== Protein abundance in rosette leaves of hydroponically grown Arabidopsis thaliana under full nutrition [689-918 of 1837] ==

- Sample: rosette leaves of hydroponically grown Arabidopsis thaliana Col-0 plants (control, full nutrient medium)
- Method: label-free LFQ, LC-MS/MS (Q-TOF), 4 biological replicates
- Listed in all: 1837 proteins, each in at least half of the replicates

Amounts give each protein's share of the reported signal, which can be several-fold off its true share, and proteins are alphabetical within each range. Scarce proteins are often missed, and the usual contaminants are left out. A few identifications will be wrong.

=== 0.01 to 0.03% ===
ACLA-3 (ATP-citrate synthase alpha chain protein 3); ACS (Acetyl-coenzyme A synthetase, chloroplastic/glyoxysomal); AER (NADPH-dependent oxidoreductase 2-alkenal reductase); AHB2 (Anaerobic nitrite reductase AHB2); AIG2B (Protein AIG2 B); AIG2LB (AIG2-like protein B); ALATS (Alanine--tRNA ligase); ALDH10A8 (Aminoaldehyde dehydrogenase ALDH10A8, chloroplastic); ALDH12A1 (Delta-1-pyrroline-5-carboxylate dehydrogenase 12A1, mitochondrial); ALPHAC-AD/ALPHA-ADR (AP-2 complex subunit alpha-2); APR2 (5'-adenylylsulfate reductase 2, chloroplastic); ASNAP2 (Alpha-soluble NSF attachment protein 2); ASPG1 (Protein ASPARTIC PROTEASE IN GUARD CELL 1); At1g04420 (NAD(P)-linked oxidoreductase superfamily protein); At1g06690 (Uncharacterized oxidoreductase At1g06690, chloroplastic); At1g08110 (Lactoylglutathione lyase).
At1g15890 (Probable disease resistance protein At1g15890); At1g42960 (Inner membrane localized protein); At1g70820 (phosphoglucomutase (alpha-D-glucose-1,6-bisphosphate-dependent)); At1g78850/At1g78860 (EP1-like glycoprotein 3); At2g21390 (Coatomer subunit alpha-2); At2g33210 (Chaperonin CPN60-like 1, mitochondrial); At2g35040 (AICARFT/IMPCHase bienzyme family protein); At2g44640 (Expressed protein); At3g05900 (Neurofilament protein-like protein); At3g17020 (AT3g17020/K14A17_14); At3g24170 (Glutathione reductase, cytosolic); At3g59780 (Rhodanese/Cell cycle control phosphatase superfamily protein); At3g62120 (Proline--tRNA ligase, cytoplasmic); At4g15545 (Uncharacterized protein At4g15545); At4g27700 (Rhodanese-like domain-containing protein 14, chloroplastic); At4g28440 (Uncharacterized protein At4g28440).
At4g33640 (Costars family protein At4g33640); At4g34450 (Coatomer subunit gamma); At4g39970 (Haloacid dehalogenase-like hydrolase domain-containing protein At4g39970); At5g08300 (Succinate--CoA ligase [ADP-forming] subunit alpha-1, mitochondrial); At5g22580 (Stress-response A/B barrel domain-containing protein At5g22580); At5g52840 (Probable NADH dehydrogenase [ubiquinone] 1 alpha subcomplex subunit 5, mitochondrial); At5g55070 (Dihydrolipoyllysine-residue succinyltransferase component of 2-oxoglutarate dehydrogenase complex 1, mitochondrial); At5g63680 (Pyruvate kinase); At5g66470 (GTPase ERA-like, chloroplastic); ATS1 (Glycerol-3-phosphate acyltransferase, chloroplastic); CAD4 (Cinnamyl alcohol dehydrogenase 4); CAM4/CAM1 (Calmodulin-4); CAP1 (Cyclase-associated protein 1); CBR2 (NADH-cytochrome b5 reductase-like protein); CBSX2 (CBS domain-containing protein CBSX2, chloroplastic); CCD1 (Carotenoid 9,10(9',10')-cleavage dioxygenase 1).
CCT2 (T-complex protein 1 subunit beta); CCT4 (T-complex protein 1 subunit delta); CCT6A/CCT6B (T-complex protein 1 subunit zeta 1); clpP1 (Chloroplastic ATP-dependent Clp protease proteolytic subunit 1); CLPR1 (ATP-dependent Clp protease proteolytic subunit-related protein 1, chloroplastic); CLPR2 (ATP-dependent Clp protease proteolytic subunit-related protein 2, chloroplastic); CLPR3 (ATP-dependent Clp protease proteolytic subunit-related protein 3, chloroplastic); CLPR4 (ATP-dependent Clp protease proteolytic subunit-related protein 4, chloroplastic); COR47 (Dehydrin COR47); CP31B (RNA-binding protein CP31B, chloroplastic); CP33C (At4g09040); CPN60B2 (Chaperonin 60 subunit beta 2, chloroplastic); CRK9 (Putative cysteine-rich receptor-like protein kinase 9); CYN (Cyanate hydratase); CYS6 (Cysteine proteinase inhibitor 6); CYTB5-D (Cytochrome B5 isoform D).
CYTC-1/CYTC-2 (Cytochrome c-1); DGR2/At5g11420 (Protein DUF642 L-GALACTONO-1,4-LACTONE-RESPONSIVE GENE 2); DHAD (Dihydroxy-acid dehydratase, chloroplastic); DIM (Delta(24)-sterol reductase); DPE2 (4-alpha-glucanotransferase DPE2); DRP1A (Phragmoplastin DRP1A); E1 ALPHA (Pyruvate dehydrogenase E1 component subunit alpha-1, mitochondrial); EBP1 (ERBB-3 BINDING PROTEIN 1); EIF2B (Eukaryotic translation initiation factor 2 subunit beta); EMB1144 (Chorismate synthase, chloroplastic); EMB3003 (Dihydrolipoyllysine-residue acetyltransferase component 5 of pyruvate dehydrogenase complex, chloroplastic); EMB3147 (EMBRYO DEFECTIVE 3147); F13I12.120 (Thylakoid soluble phosphoprotein); FKBP12 (Peptidyl-prolyl cis-trans isomerase FKBP12); FKBP13 (Peptidyl-prolyl cis-trans isomerase FKBP13, chloroplastic); FKBP15-1 (Peptidyl-prolyl cis-trans isomerase FKBP15-1).
FKBP19 (Peptidyl-prolyl cis-trans isomerase FKBP19, chloroplastic); FKBP62 (Peptidyl-prolyl cis-trans isomerase FKBP62); FLA13 (Fasciclin-like arabinogalactan protein 13); FLA2 (Fasciclin-like arabinogalactan protein 2); FLA7 (Fasciclin-like arabinogalactan protein 7); FTRA2 (Ferredoxin-thioredoxin reductase subunit A2, chloroplastic); FTRC (Ferredoxin-thioredoxin reductase catalytic chain, chloroplastic); FTSZ1 (Cell division protein FtsZ homolog 1, chloroplastic); FTSZ2-1 (Cell division protein FtsZ homolog 2-1, chloroplastic); GAL1 (Galactokinase); GAMMACAL1/GAMMACAL2 (Gamma carbonic anhydrase-like 1, mitochondrial); GDPDL3 (Glycerophosphodiester phosphodiesterase GDPDL3); GGP1 (Gamma-glutamyl peptidase 1); GLN1-1 (Glutamine synthetase cytosolic isozyme 1-1); GPX2 (Probable glutathione peroxidase 2); GRF8 (14-3-3-like protein G-BOX factor 14 kappa).
GRXS14 (Monothiol glutaredoxin-S14, chloroplastic); GRXS16 (Bifunctional monothiol glutaredoxin-S16, chloroplastic); GSTU5 (Glutathione S-transferase U5); GWD3 (Phosphoglucan, water dikinase, chloroplastic); HEME1 (Uroporphyrinogen decarboxylase 1, chloroplastic); HINT1 (Adenylylsulfatase HINT1); HISN1B (ATP phosphoribosyltransferase 2, chloroplastic); HISN8 (Histidinol dehydrogenase, chloroplastic); HOL1 (Thiocyanate methyltransferase 1); HS1 (Stress-response A/B barrel domain-containing protein HS1); HSP90-6 (Heat shock protein 90-6, mitochondrial); IDH1 (Isocitrate dehydrogenase [NAD] regulatory subunit 1, mitochondrial); IF3-2 (Translation initiation factor IF3-2, chloroplastic); KETCH1 (ARM repeat superfamily protein); LACS4 (Long chain acyl-CoA synthetase 4); LIL3.1 (Light-harvesting complex-like protein 3 isotype 1, chloroplastic).
LPA3 (Protein LPA3); LPD2/LPD1 (Dihydrolipoyl dehydrogenase 2, chloroplastic); LRR-RLK (Probable leucine-rich repeat receptor-like serine/threonine-protein kinase At3g14840); LYSA2/LYSA1 (Diaminopimelate decarboxylase 2, chloroplastic); MAM1 (Methylthioalkylmalate synthase 1, chloroplastic); MDAR2 (Monodehydroascorbate reductase 2); MEE59 (AT4g37300/C7A10_60); MFP1 (MAR-binding filament-like protein 1); MOJ9.20 (Eukaryotic aspartyl protease family protein); MRO11.7 (GPI-anchored adhesin-like protein); MSBP1 (Membrane steroid-binding protein 1); MTG13.11 (Low-density receptor-like protein); NAP1;2 (Nucleosome assembly protein 1;2); NDPK3 (Nucleoside diphosphate kinase III, chloroplastic/mitochondrial); NQR (NADPH:quinone oxidoreductase); NRS/ER (Bifunctional dTDP-4-dehydrorhamnose 3,5-epimerase/dTDP-4-dehydrorhamnose reductase).
NTRC (NADPH-dependent thioredoxin reductase 3); OASC (Cysteine synthase, mitochondrial); OEP161 (Outer envelope pore protein 16-1, chloroplastic); OEP163 (Outer envelope pore protein 16-3, chloroplastic/mitochondrial); OEP6 (At3g63160); OMT1 (Flavone 3'-O-methyltransferase 1); OST48 (Dolichyl-diphosphooligosaccharide--protein glycosyltransferase 48 kDa subunit); PAA1 (Proteasome subunit alpha type-6-A); PAG1 (Proteasome subunit alpha type-3); PAP26 (Bifunctional purple acid phosphatase 26); PAP4 (Probable plastid-lipid-associated protein 4, chloroplastic); PAP8 (Probable plastid-lipid-associated protein 8, chloroplastic); PBA1 (Proteasome subunit beta type-6); PBE1/PBE2 (Proteasome subunit beta type-5-A); PBG1 (Proteasome subunit beta type-4); PDX13 (Pyridoxal 5'-phosphate synthase subunit PDX1.3).
PER12 (Peroxidase 12); PFP-ALPHA1 (Pyrophosphate--fructose 6-phosphate 1-phosphotransferase subunit alpha 1); PIN1 (Peptidyl-prolyl cis-trans isomerase Pin1); PKP2 (Plastidial pyruvate kinase 2); PNSB1 (Photosynthetic NDH subunit of subcomplex B 1, chloroplastic); PNSL3 (Photosynthetic NDH subunit of lumenal location 3, chloroplastic); PNSL4 (Photosynthetic NDH subunit of lumenal location 4, chloroplastic); PPC1 (Phosphoenolpyruvate carboxylase 1); PPD1 (PsbP domain-containing protein 1, chloroplastic); PPD4 (PsbP domain-containing protein 4, chloroplastic); PPD5 (PsbP domain-containing protein 5, chloroplastic); PRS4 (Ribose-phosphate pyrophosphokinase 4); psbH (Photosystem II reaction center protein H); PSRP5 (Large ribosomal subunit protein cL37); RAD23D (Ubiquitin receptor RAD23d); RAF1.2 (Rubisco accumulation factor 1.2, chloroplastic).
RANBP1A (Ran-binding protein 1 homolog a); RBG2 (Glycine-rich RNA-binding protein 2, mitochondrial); RCCR (Red chlorophyll catabolite reductase, chloroplastic); RGP1 (UDP-arabinopyranose mutase 1); RH8 (DEAD-box ATP-dependent RNA helicase 8); RHM1 (Trifunctional UDP-glucose 4,6-dehydratase/UDP-4-keto-6-deoxy-D-glucose 3,5-epimerase/UDP-4-keto-L-rhamnose-reductase RHM1); RP1 (Pyruvate, phosphate dikinase regulatory protein 1, chloroplastic); RPL13 (Large ribosomal subunit protein uL13c); RPL17B/RPL17A (Large ribosomal subunit protein uL22y); RPL18 (Large ribosomal subunit protein uL18c); RPL19A (Large ribosomal subunit protein eL19x); RPL22C (Large ribosomal subunit protein eL22y); RPL35AB (Large ribosomal subunit protein eL33z); RPL6B/RPL6C (Large ribosomal subunit protein eL6y); RPL7C (Large ribosomal subunit protein uL30x); RPN12A (26S proteasome non-ATPase regulatory subunit 8 homolog A).
RPN1A (26S proteasome non-ATPase regulatory subunit 2 homolog A); RPN2 (Dolichyl-diphosphooligosaccharide--protein glycosyltransferase subunit 2); RPP3B (Large ribosomal subunit protein P3y); RPS10B (Small ribosomal subunit protein eS10y); RPS10C/RPS10A (Small ribosomal subunit protein eS10x); rps11 (Small ribosomal subunit protein uS11c); rps19 (Small ribosomal subunit protein uS19c); RPS21C (Small ribosomal subunit protein eS21y); RPS23A/RPS23B (Small ribosomal subunit protein uS12z); RPS24B (Small ribosomal subunit protein eS24y); RPS3B (Small ribosomal subunit protein uS3y); RPS5A (Small ribosomal subunit protein uS7z); RPS6B/RPS6A (Small ribosomal subunit protein eS6y); RPS7B (Small ribosomal subunit protein eS7y); RPS9 (Small ribosomal subunit protein uS9c); RPT2A/RPT2B (26S proteasome regulatory subunit 4 homolog A).
RPT3 (26S proteasome regulatory subunit 6B homolog); RPT4B (26S proteasome regulatory subunit S10B homolog B); SAL1 (3'(2'),5'-bisphosphate nucleotidase 1); SAM2 (S-adenosylmethionine synthase 2); SBP1 (Selenium-binding protein 1); SCPL8 (Serine carboxypeptidase-like 8); SKS5 (AT1G76160 protein); SPDSYN1 (Spermidine synthase 1); SRRP1 (AT3g23700/MYM9_3); SS1 (Starch synthase 1, chloroplastic/amyloplastic); STR1 (Thiosulfate/3-mercaptopyruvate sulfurtransferase 1, mitochondrial); STR9 (Rhodanese-like domain-containing protein 9, chloroplastic); SUR1 (S-alkyl-thiohydroximate lyase SUR1); TIC55 (Protein TIC 55, chloroplastic); TIC62 (Protein TIC 62, chloroplastic); TIF3F1 (Eukaryotic translation initiation factor 3 subunit F).
TIF4A-2 (Eukaryotic initiation factor 4A-2); TIL (Temperature-induced lipocalin-1); TOC159 (Translocase of chloroplast 159, chloroplastic); TRA2 (Aldolase-type TIM barrel family protein); TSA1 (Tryptophan synthase alpha chain, chloroplastic); TSB1/TSB2 (Tryptophan synthase beta chain 1, chloroplastic); TSN2 (Ribonuclease TUDOR 2); TUBB6 (Tubulin beta-6 chain); TUBB7 (Tubulin beta-7 chain); UBC36 (Ubiquitin-conjugating enzyme E2 36); UBP13 (Ubiquitin C-terminal hydrolase 13); UGP1 (UTP--glucose-1-phosphate uridylyltransferase 1); UP3 (Stress-response A/B barrel domain-containing protein UP3); UXS3 (UDP-glucuronic acid decarboxylase 3); VHA-d1 (V-type proton ATPase subunit d1); VHA-F (V-type proton ATPase subunit F).
VHA-G1 (V-type proton ATPase subunit G1); XYL1 (Alpha-xylosidase 1); XYLA (Xylose isomerase).

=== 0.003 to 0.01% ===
MNJ8.18 (AT5g37360/MNJ8_150); NMT3 (Phosphoethanolamine N-methyltransferase 3); SECA1 (Protein translocase subunit SECA1, chloroplastic).